== PC 38:3 ==

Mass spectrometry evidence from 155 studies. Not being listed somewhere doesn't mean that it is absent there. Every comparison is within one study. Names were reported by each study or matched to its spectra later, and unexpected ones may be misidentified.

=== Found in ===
blood plasma (Homo sapiens): 22 studies
liver (Mus musculus): 13 studies
blood serum (Homo sapiens): 11 studies
blood plasma (Mus musculus): 7 studies
blood serum (Mus musculus): 5 studies
blood plasma (Rattus norvegicus): 5 studies
feces (Homo sapiens): 4 studies
skeletal muscle (Mus musculus): 4 studies
kidney (Mus musculus): 3 studies
cecal contents (Mus musculus): 3 studies
retina (Mus musculus): 3 studies
sciatic nerve (Mus musculus): 3 studies
cerebral cortex (Mus musculus): 3 studies
heart (Mus musculus): 3 studies
blood serum (Rattus norvegicus): 3 studies
head (Drosophila melanogaster): 2 studies
white adipose tissue (Homo sapiens): 2 studies
Huh-7 Lok cells (Homo sapiens): 2 studies
liver (Homo sapiens): 2 studies
C2C12 cells (Mus musculus): 2 studies
brain (Mus musculus): 2 studies
feces (Mus musculus): 2 studies
peritoneal macrophages (Mus musculus): 2 studies
bone marrow-derived macrophages (Mus musculus): 2 studies
basal ganglia (Mus musculus): 2 studies
cerebellum (Mus musculus): 2 studies
hippocampus (Mus musculus): 2 studies
hypothalamus (Mus musculus): 2 studies
medulla (Mus musculus): 2 studies
midbrain (Mus musculus): 2 studies
olfactory bulb (Mus musculus): 2 studies
pons (Mus musculus): 2 studies
thalamus (Mus musculus): 2 studies
lung airways (Mus musculus): 2 studies
lung (Mus musculus): 2 studies
liver (Rattus norvegicus): 2 studies
eggs (Aedes albopictus): 1 study
bulb (Allium sativum): 1 study
shoot (Arabidopsis thaliana): 1 study
leaf (Arabidopsis thaliana): 1 study
root (Arabidopsis thaliana): 1 study
blood plasma (Bos taurus): 1 study
uterine flush (Bos taurus): 1 study
follicular fluid (Bos taurus): 1 study
blood serum (Bos taurus): 1 study
duodenum (Canis lupus familiaris): 1 study
ileum (Canis lupus familiaris): 1 study
blood plasma (Canis lupus familiaris): 1 study
skeletal muscle (Danio rerio): 1 study
fruit (Fragaria x ananassa): 1 study
MDA-MB-468 cells (Homo sapiens): 1 study
subcutaneous adipose tissue (Homo sapiens): 1 study
visceral adipose tissue (Homo sapiens): 1 study
SKOV3IP1 cells (Homo sapiens): 1 study
urine (Homo sapiens): 1 study
kidney (Homo sapiens): 1 study
bronchoalveolar lavage fluid (Homo sapiens): 1 study
Huh7 cells (Homo sapiens): 1 study
vitreous humor (Homo sapiens): 1 study
GSC 8-11 cells (Homo sapiens): 1 study
pancreatic cyst fluid (Homo sapiens): 1 study
skeletal muscle (Homo sapiens): 1 study
muscle (Homo sapiens): 1 study
K562 cells (Homo sapiens): 1 study
iPSC-derived cardiomyocytes (Homo sapiens): 1 study
BT-549 cells (Homo sapiens): 1 study
CD4+ T cells (Homo sapiens): 1 study
breast milk (Homo sapiens): 1 study
jejunum lumen (Homo sapiens): 1 study
melanoma xenograft tumor (Homo sapiens with Mus musculus): 1 study
esophagus (Homo sapiens): 1 study
prostate (Homo sapiens): 1 study
22Rv1 cells (Homo sapiens): 1 study
BE(1)N cells (Homo sapiens): 1 study
BE(2) cells (Homo sapiens): 1 study
CHLA-122 cells (Homo sapiens): 1 study
CHLA-136 cells (Homo sapiens): 1 study
CHLA-15 cells (Homo sapiens): 1 study
CHLA-20 cells (Homo sapiens): 1 study
COG-N-144 cells (Homo sapiens): 1 study
COG-N-145 cells (Homo sapiens): 1 study
induced pluripotent stem cells (Homo sapiens): 1 study
pluripotent stem cells (Homo sapiens): 1 study
definitive endoderm (Homo sapiens): 1 study
anterior foregut endoderm (Homo sapiens): 1 study
lung progenitor cells (Homo sapiens): 1 study
hepatocytes (Homo sapiens): 1 study
HCT116 cells (Homo sapiens): 1 study
umbilical cord blood plasma (Homo sapiens): 1 study
cord blood plasma (Homo sapiens): 1 study
brain organoids (Homo sapiens): 1 study
HepG2 cells (Homo sapiens): 1 study
prostate cell lines (Homo sapiens): 1 study
adipose stem cells (Homo sapiens): 1 study
stool (Homo sapiens): 1 study
HEK293T cells (Homo sapiens): 1 study
thyroid (Homo sapiens): 1 study
A375 cells (Homo sapiens): 1 study
hippocampus (Homo sapiens): 1 study
HCT116 spheroids (Homo sapiens): 1 study
HT-29 spheroids (Homo sapiens): 1 study
U2OS cells (Homo sapiens): 1 study
MIA PaCa-2 cells (Homo sapiens): 1 study
PANC-1 cells (Homo sapiens): 1 study
frontal cortex (Homo sapiens): 1 study
blood (Homo sapiens): 1 study
foreskin fibroblasts (Homo sapiens with human cytomegalovirus): 1 study
foreskin fibroblasts (Homo sapiens): 1 study
foreskin fibroblasts (Homo sapiens with Human betaherpesvirus 5): 1 study
umbilical vein endothelial cells (Homo sapiens): 1 study
ARPE-19 cells (Homo sapiens): 1 study
MRC-5 cells (Homo sapiens): 1 study
MRC-9 cells (Homo sapiens): 1 study
adipocyte spheroids (Homo sapiens): 1 study
A549 cells (Homo sapiens): 1 study
foreskin fibroblasts (Human betaherpesvirus 5): 1 study
umbilical vein endothelial cells (Human betaherpesvirus 5): 1 study
ARPE-19 cells (Human betaherpesvirus 5): 1 study
MRC-5 cells (Human betaherpesvirus 5): 1 study
MRC-9 cells (Human betaherpesvirus 5): 1 study
leaf (Lactuca sativa): 1 study
fruit (Malus domestica): 1 study
brain (Mesocricetus auratus): 1 study
juvenile whole animal (Metacarcinus magister): 1 study
adrenal gland (Mus musculus): 1 study
brown adipose tissue (Mus musculus): 1 study
ear skin (Mus musculus): 1 study
eye (Mus musculus): 1 study
small intestine (Mus musculus): 1 study
testis (Mus musculus): 1 study
white adipose tissue (Mus musculus): 1 study
embryonic fibroblasts (Mus musculus): 1 study
embryonic stem cells (Mus musculus): 1 study
induced pluripotent stem cells (Mus musculus): 1 study
proximal small intestine (Mus musculus): 1 study
distal small intestine (Mus musculus): 1 study
gastric antrum (Mus musculus): 1 study
gastric corpus (Mus musculus): 1 study
dorsal root ganglion (Mus musculus): 1 study
epididymal adipose tissue (Mus musculus): 1 study
entorhinal cortex (Mus musculus): 1 study
primary visual cortex (Mus musculus): 1 study
cortical neurons (Mus musculus): 1 study
CH12 cells (Mus musculus): 1 study
blood serum (Mus musculus with Toxoplasma gondii): 1 study
lung (Mus musculus with Mycobacterium tuberculosis): 1 study
spinal cord (Mus musculus): 1 study
mPDAC1 cells (Mus musculus): 1 study
pancreatic tumor cancer cells (Mus musculus): 1 study
pancreatic cancer cells (Mus musculus): 1 study
CD4+ T cells (Mus musculus): 1 study
portal vein plasma (Mus musculus): 1 study
leaf (Ocimum basilicum): 1 study
blood serum (Oncorhynchus mykiss): 1 study
supraspinatus muscle (Rattus norvegicus): 1 study
distal colon (Rattus norvegicus): 1 study
colon (Rattus norvegicus): 1 study
intestinal neoplasm (Rattus norvegicus): 1 study
hippocampus (Rattus norvegicus): 1 study
gastrocnemius muscle (Rattus norvegicus): 1 study
heart (Rattus norvegicus): 1 study
kidney (Rattus norvegicus): 1 study
lung (Rattus norvegicus): 1 study
fruit (Solanum lycopersicum): 1 study
cultured cells (Trypanosoma brucei brucei): 1 study

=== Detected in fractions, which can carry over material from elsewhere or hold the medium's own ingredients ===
culture medium (Homo sapiens): 1 study
endometrial mesenchymal stem cells, culture medium (Homo sapiens): 1 study
blood plasma, HDL (Homo sapiens): 1 study
frontal cortex, extracellular vesicles (Homo sapiens): 1 study
gastric antrum, isolated glands (Mus musculus): 1 study
gastric corpus, isolated glands (Mus musculus): 1 study
skeletal muscle, mitochondria (Mus musculus): 1 study

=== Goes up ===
blood plasma of fasted adult Beagle dogs in the tetracosactide study | tetracosactide (25 weeks) vs before treatment | 1.7× (n=6)
blood plasma of male Wistar rats | diet-induced obesity vs lean | 2.3× (n=4)
plasma of female mice with experimental autoimmune encephalomyelitis | lauric acid-rich diet vs normal chow, both with vehicle | 1.9× (n=9)
serum of adult male and female Sprague-Dawley rats | repeated closed-head impacts vs sham, 4 h after | 1.6× (n=11)
brain of Plp1-iCKO-Myrf mice | Cre-positive (Myrf loss) vs Cre-negative, 18 weeks after tamoxifen | 2.5× (n=6)
cecal contents of 129S6/SvEvTac mice | high-fat diet (placebo water) vs chow diet | 6.1× (n=4)
cecal contents of C57BL/6J mice | high-fat diet (placebo water) vs chow diet | 5.6× (n=3)
esophageal biopsy tissue from patients | esophageal adenocarcinoma vs healthy normal esophagus | 1.9× (n=10)
stool of healthy adult volunteers | exclusive enteral nutrition diet vs omnivore diet | 4.6× (n=10)
heart of 75-day-old mice | CHCHD10 S55L mutant vs wild type, both on control diet | 2× (n=8)
liver of female humanized PPARa mice | PFOA vs vehicle | 2.1× (n=6)
liver of male humanized PPARa mice | PFOA vs vehicle | 2.8× (n=5)
liver of male PPARa-null mice | PFOA vs vehicle | 2.5× (n=3)
mouse mPDAC1 pancreatic cancer cells cultured in TIFM (tumor interstitial fluid medium) | tung oil-BSA vs fatty acid-free BSA, cells in TIFM | 1.5× (n=3)
KrasG12D; Trp53-null mouse pancreatic ductal adenocarcinoma cells (mPDAC1) cultured in RPMI-1640 | lipid-depleted vs lipid-replete serum, in RPMI | 2.6× (n=3)
human urine | focal segmental glomerulosclerosis vs healthy | 2.4× (n=9)

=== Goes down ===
plasma of obese postmenopausal breast cancer survivors on the South Beach diet weight-loss program | 1 month vs baseline on the South Beach diet | 1.8× (n=10)
blood plasma from adult patients undergoing surgery | cirrhosis vs normal liver histology | 1.7× (n=20)
plasma of male Sprague-Dawley rats | isoproterenol-induced myocardial ischemia vs control | 1.6× (n=6)
blood plasma of male Wistar rats | Roux-en-Y gastric bypass vs diet-induced obesity without surgery | 1.5× (n=4)
blood plasma of Ldlr-/- mice fed a high-fat diet enriched in trans unsaturated fatty acids vs blood plasma of Ldlr-/- mice fed a high-fat diet enriched in cis unsaturated fatty acids | trans vs cis unsaturated high-fat diet | 1.8× (n=10)
brain of Plp1-iCKO-Myrf mice | Sob-AM2 chow vs control chow in Cre-positive mice, 12 weeks after tamoxifen | 2× (n=8)
brown adipose tissue of 8-10 week old male C57BL/6J mice | Fads2 knockout vs wild type | 3× (n=3)
in vitro differentiated CD4+ T cells from wild-type C57BL/6 mice | Th17 conditions vs no added cytokines, wild type | 1.5× (n=3)
cecal contents of C57BL/6J mice | metronidazole vs placebo, both on high-fat diet | 1.8× (n=4)
cecal contents of C57BL/6J mice | vancomycin vs placebo, both on high-fat diet | 1.9× (n=4)
colon of rats | fish oil vs control | 1.7× (n=3)
liver of 8-10 week old male C57BL/6J mice | Fads2 knockout vs wild type | 11× (n=3)
liver of TgL and TgLC transgenic mice injected with tamoxifen | TgLC (tamoxifen-induced LIF) vs TgL control, both fed | 1.7× (n=8)
liver of Ldlr-/- mice | trans-fatty-acid vs cis-fatty-acid high-fat diet | 1.8× (n=10)
mouse pancreatic ductal adenocarcinoma mPDAC1 cells cultured in tumor interstitial fluid medium (TIFM) | alpha-eleostearic acid (50 uM, 24 h) vs vehicle, in TIFM | 1.8× (n=3)
mouse pancreatic ductal adenocarcinoma mPDAC1 cells cultured in TIFM supplemented with arginine (1.149 mM) | alpha-eleostearic acid (50 uM, 24 h) vs vehicle, in TIFM plus arginine | 1.6× (n=3)
KrasG12D; Trp53-null mouse pancreatic ductal adenocarcinoma cells (mPDAC1) cultured in TIFM supplemented with 1.149 mM arginine vs KrasG12D; Trp53-null mouse pancreatic ductal adenocarcinoma cells (mPDAC1) cultured in TIFM | arginine supplementation (1.149 mM) vs none, in TIFM with lipid-replete serum | 1.5× (n=3)
small intestine of 8-10 week old male C57BL/6J mice | Fads2 knockout vs wild type | 12× (n=3)

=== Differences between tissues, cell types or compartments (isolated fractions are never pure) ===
Mus musculus | bone marrow-derived macrophages vs resident peritoneal macrophages | 6.8× lower (n=6)
Mus musculus | cerebellum vs cerebral cortex, both 16 weeks old | 1.7× higher (n=16)